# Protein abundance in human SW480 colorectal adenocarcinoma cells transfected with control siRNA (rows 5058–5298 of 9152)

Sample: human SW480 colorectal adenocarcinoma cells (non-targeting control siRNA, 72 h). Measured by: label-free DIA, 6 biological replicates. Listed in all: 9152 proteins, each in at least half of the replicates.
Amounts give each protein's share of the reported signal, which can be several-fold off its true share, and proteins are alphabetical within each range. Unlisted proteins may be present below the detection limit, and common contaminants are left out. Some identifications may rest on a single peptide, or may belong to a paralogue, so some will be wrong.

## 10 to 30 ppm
symbol	description
ACBD6	Acyl-CoA-binding domain-containing protein 6
ACTR8	Actin-related protein 8
ADPRH	ADP-ribosylhydrolase ARH1
AFTPH	Aftiphilin
ALDH3B1	Aldehyde dehydrogenase family 3 member B1
ANKLE2	Ankyrin repeat and LEM domain-containing protein 2
ANKRD17	Ankyrin repeat domain-containing protein 17
AP4E1	AP-4 complex subunit epsilon-1
APTX	Aprataxin
ARAP1	Arf-GAP with Rho-GAP domain, ANK repeat and PH domain-containing protein 1
ARL15	ADP-ribosylation factor-like protein 15
ATAD5	ATPase family AAA domain-containing protein 5
B3GLCT	Beta-1,3-glucosyltransferase
B4GALT7	Beta-1,4-galactosyltransferase 7
BECN1	Beclin-1
BRAP	BRCA1-associated protein
BSCL2	Seipin
BSDC1	BSD domain-containing protein 1
CACUL1	CDK2-associated and cullin domain-containing protein 1
CASD1	N-acetylneuraminate (7)9-O-acetyltransferase
CASP7	Caspase-7
CC2D1B	Coiled-coil and C2 domain-containing protein 1B
CCDC186	Coiled-coil domain-containing protein 186
CCDC43	Coiled-coil domain-containing protein 43
CDC26	Anaphase-promoting complex subunit CDC26
CDH13	Cadherin-13
CDK17	Cyclin-dependent kinase 17
CDK19	Cyclin-dependent kinase 19
CDS2	Phosphatidate cytidylyltransferase 2
CDYL	Chromodomain Y-like protein
CENPB	Major centromere autoantigen B
CEP170	Centrosomal protein of 170 kDa
CFAP46	Cilia- and flagella-associated protein 46
CHM	Rab proteins geranylgeranyltransferase component A 1
CHST13	Carbohydrate sulfotransferase 13
CLIC3	Chloride intracellular channel protein 3
CLK3	Dual specificity protein kinase CLK3
CMTM7	CKLF-like MARVEL transmembrane domain-containing protein 7
COA7	Cytochrome c oxidase assembly factor 7
COG8	Conserved oligomeric Golgi complex subunit 8
COMMD6	COMM domain-containing protein 6
COQ9	Ubiquinone biosynthesis protein COQ9, mitochondrial
CREG1	Protein CREG1
CRIPT	Cysteine-rich PDZ-binding protein
CRYZL1	Quinone oxidoreductase-like protein 1
CTDSPL2	CTD small phosphatase-like protein 2
CTH	Cystathionine gamma-lyase
CUSTOS	Protein CUSTOS
CUTC	Copper homeostasis protein cutC homolog
CYBC1	Cytochrome b-245 chaperone 1
CYP20A1	Cytochrome P450 20A1
DCAF11	DDB1- and CUL4-associated factor 11
DCAF16	DDB1- and CUL4-associated factor 16
DCAF8	DDB1- and CUL4-associated factor 8
DDX55	ATP-dependent RNA helicase DDX55
DLG3	Disks large homolog 3
DMTN	Dematin
DNAJB2	DnaJ homolog subfamily B member 2
DTNB	Dystrobrevin beta
DTX3L	E3 ubiquitin-protein ligase DTX3L
DUS2	tRNA-dihydrouridine(20) synthase [NAD(P)+]-like
ECSIT	Evolutionarily conserved signaling intermediate in Toll pathway, mitochondrial
EEF1AKMT4	EEF1A lysine methyltransferase 4
ELOVL1	Very long chain fatty acid elongase 1
EP300	Histone acetyltransferase p300
ESCO2	N-acetyltransferase ESCO2
FAAH	Fatty-acid amide hydrolase 1
FAM111A	Serine protease FAM111A
FIBP	Acidic fibroblast growth factor intracellular-binding protein
FMNL1	Formin-like protein 1
FMNL3	Formin-like protein 3
FNDC3B	Fibronectin type III domain-containing protein 3B
FPGS	Folylpolyglutamate synthase, mitochondrial
FZD7	Frizzled-7
GALT	Galactose-1-phosphate uridylyltransferase
GET1	Guided entry of tail-anchored proteins factor 1
GINS1	DNA replication complex GINS protein PSF1
GMEB2	Glucocorticoid modulatory element-binding protein 2
GORASP1	Golgi reassembly-stacking protein 1
GPN3	GPN-loop GTPase 3
GPR107	Protein GPR107
GPT2	Alanine aminotransferase 2
GTF2A2	Transcription initiation factor IIA subunit 2
GTF2H1	General transcription factor IIH subunit 1
GTF2H4	General transcription factor IIH subunit 4
H2AC20/H2AC18	Histone H2A type 2-C
H2AX	Histone H2AX
H6PD	GDH/6PGL endoplasmic bifunctional protein
HAUS5	HAUS augmin-like complex subunit 5
HAUS6	HAUS augmin-like complex subunit 6
HELB	DNA helicase B
HPF1	Histone PARylation factor 1
HPS3	BLOC-2 complex member HPS3
HPS5	BLOC-2 complex member HPS5
HSF1	Heat shock factor protein 1
ICAM5	Intercellular adhesion molecule 5
IFRD2	Interferon-related developmental regulator 2
IFT74	Intraflagellar transport protein 74 homolog
ING3	Inhibitor of growth protein 3
INO80C	INO80 complex subunit C
INPP1	Inositol polyphosphate 1-phosphatase
INPP5D	Phosphatidylinositol 3,4,5-trisphosphate 5-phosphatase 1
INTS12	Integrator complex subunit 12
ITGA7	Integrin alpha-7
KCMF1	E3 ubiquitin-protein ligase KCMF1
KCTD10	BTB/POZ domain-containing adapter for CUL3-mediated RhoA degradation protein 3
KLF5	Krueppel-like factor 5
KRIT1	Krev interaction trapped protein 1
LETMD1	LETM1 domain-containing protein 1
LIMD1	LIM domain-containing protein 1
LIMK2	LIM domain kinase 2
LIN54	Protein lin-54 homolog
LIPA	Lysosomal acid lipase/cholesteryl ester hydrolase
LRATD2	Protein LRATD2
LYPLAL1	Lysophospholipase-like protein 1
MAFG	Transcription factor MafG
MAN2A2	Alpha-mannosidase 2x
MAP2K6	Dual specificity mitogen-activated protein kinase kinase 6
MAPT	Microtubule-associated protein tau
MBOAT2	Membrane-bound glycerophospholipid O-acyltransferase 2
ME3	NADP-dependent malic enzyme, mitochondrial
MED31	Mediator of RNA polymerase II transcription subunit 31
MELK	Maternal embryonic leucine zipper kinase
MICAL2	[F-actin]-monooxygenase MICAL2
MICU1	Calcium uptake protein 1, mitochondrial
MLKL	Mixed lineage kinase domain-like protein
MMTAG2	Multiple myeloma tumor-associated protein 2
MPI	Mannose-6-phosphate isomerase
MRM2	rRNA methyltransferase 2, mitochondrial
MRPS14	Small ribosomal subunit protein uS14m
MTRR	Methionine synthase reductase
MX1	Interferon-induced GTP-binding protein Mx1
NAGA	Alpha-N-acetylgalactosaminidase
NCS1	Neuronal calcium sensor 1
NEK7	Serine/threonine-protein kinase Nek7
NFYA	Nuclear transcription factor Y subunit alpha
NHERF2	Na(+)/H(+) exchange regulatory cofactor NHE-RF2
NISCH	Nischarin
NME3	Nucleoside diphosphate kinase 3
NME7	Nucleoside diphosphate kinase homolog 7
NMNAT3	Nicotinamide/nicotinic acid mononucleotide adenylyltransferase 3
NOTCH2	Neurogenic locus notch homolog protein 2
NSMCE1	Non-structural maintenance of chromosomes element 1 homolog
NSRP1	Nuclear speckle splicing regulatory protein 1
NUDT9	ADP-ribose pyrophosphatase, mitochondrial
OGFOD3	2-oxoglutarate and iron-dependent oxygenase domain-containing protein 3
P3H3	Prolyl 3-hydroxylase 3
PANK4	4'-phosphopantetheine phosphatase
PANX1	Pannexin-1
PARG	Poly(ADP-ribose) glycohydrolase
PAXX	Protein PAXX
PDE4DIP	Myomegalin
PDZD8	PDZ domain-containing protein 8
PEX11B	Peroxisomal membrane protein 11B
PGS1	CDP-diacylglycerol--glycerol-3-phosphate 3-phosphatidyltransferase, mitochondrial
PHF3	PHD finger protein 3
PHYKPL	5-phosphohydroxy-L-lysine phospho-lyase
PISD	Phosphatidylserine decarboxylase proenzyme, mitochondrial
PKIG	cAMP-dependent protein kinase inhibitor gamma
PLCL2	Inactive phospholipase C-like protein 2
PLEKHA2	Pleckstrin homology domain-containing family A member 2
PMS2	Mismatch repair endonuclease PMS2
PNPLA6	Patatin-like phospholipase domain-containing protein 6
POU2F1	POU domain, class 2, transcription factor 1
PPP1R11	E3 ubiquitin-protein ligase PPP1R11
PPP1R9A	Neurabin-1
PSMB10	Proteasome subunit beta type-10
PUS7L	Pseudouridylate synthase PUS7L
RAB6C	Ras-related protein Rab-6C
RAI1	Retinoic acid-induced protein 1
RBM45	RNA-binding protein 45
REL	Proto-oncogene c-Rel
RELB	Transcription factor RelB
RP9	Retinitis pigmentosa 9 protein
RPP25	Ribonuclease P protein subunit p25
RPUSD3	Mitochondrial mRNA pseudouridine synthase RPUSD3
RUNX3	Runt-related transcription factor 3
SAT2	Thialysine N-epsilon-acetyltransferase
SCD5	Stearoyl-CoA desaturase 5
SERPINF1	Pigment epithelium-derived factor
SIPA1	Signal-induced proliferation-associated protein 1
SIRT1	NAD-dependent protein deacetylase sirtuin-1
SLC12A9	Solute carrier family 12 member 9
SLC25A36	Solute carrier family 25 member 36
SLC39A11	Zinc transporter ZIP11
SLC7A6OS	Probable RNA polymerase II nuclear localization protein SLC7A6OS
SORL1	Sortilin-related receptor
SPATS2	Spermatogenesis-associated serine-rich protein 2
SPTY2D1	Protein SPT2 homolog
SSH1	Protein phosphatase Slingshot homolog 1
STARD3NL	STARD3 N-terminal-like protein
STX10	Syntaxin-10
STX17	Syntaxin-17
STX3	Syntaxin-3
SUSD2	Sushi domain-containing protein 2
SVIP	Small VCP/p97-interacting protein
SYS1	Protein SYS1 homolog
TAF10	Transcription initiation factor TFIID subunit 10
TAF12	Transcription initiation factor TFIID subunit 12
TAF5	Transcription initiation factor TFIID subunit 5
TAF6	Transcription initiation factor TFIID subunit 6
TBC1D13	TBC1 domain family member 13
TBC1D24	TBC1 domain family member 24
TBCEL	Tubulin-specific chaperone cofactor E-like protein
TBP	TATA-box-binding protein
TBX3	T-box transcription factor TBX3
TMEM126B	Complex I assembly factor TMEM126B, mitochondrial
TMEM69	Transmembrane protein 69
TPBG	Trophoblast glycoprotein
TPRG1L	Tumor protein p63-regulated gene 1-like protein
TRAPPC2L	Trafficking protein particle complex subunit 2-like protein
TRIM14	Tripartite motif-containing protein 14
TRIM26	Tripartite motif-containing protein 26
TRIM33	E3 ubiquitin-protein ligase TRIM33
TRIOBP	TRIO and F-actin-binding protein
TRIT1	tRNA dimethylallyltransferase
TRMT11	tRNA (guanine(10)-N(2))-methyltransferase TRMT11
TSR3	18S rRNA aminocarboxypropyltransferase
UFSP2	Ufm1-specific protease 2
URM1	Ubiquitin-related modifier 1
USE1	Vesicle transport protein USE1
USP1	Ubiquitin carboxyl-terminal hydrolase 1
USP3	Ubiquitin carboxyl-terminal hydrolase 3
USP43	Ubiquitin carboxyl-terminal hydrolase 43
UTP23	rRNA-processing protein UTP23 homolog
VAMP2	Vesicle-associated membrane protein 2
VIPAS39	Spermatogenesis-defective protein 39 homolog
VMA22	Vacuolar ATPase assembly protein VMA22
XPA	DNA repair protein complementing XP-A cells
YEATS2	YEATS domain-containing protein 2
YIPF6	Protein YIPF6
ZBTB33	Transcriptional regulator Kaiso
ZC3H7B	Zinc finger CCCH domain-containing protein 7B
ZCCHC9	Zinc finger CCHC domain-containing protein 9
ZFYVE16	Zinc finger FYVE domain-containing protein 16
ZFYVE21	Zinc finger FYVE domain-containing protein 21
ZNF687	Zinc finger protein 687
ZNFX1	NFX1-type zinc finger-containing protein 1
ZNRF2	E3 ubiquitin-protein ligase ZNRF2
ZWILCH	Protein zwilch homolog
ZWINT	Outer kinetochore KNL1 complex subunit ZWINT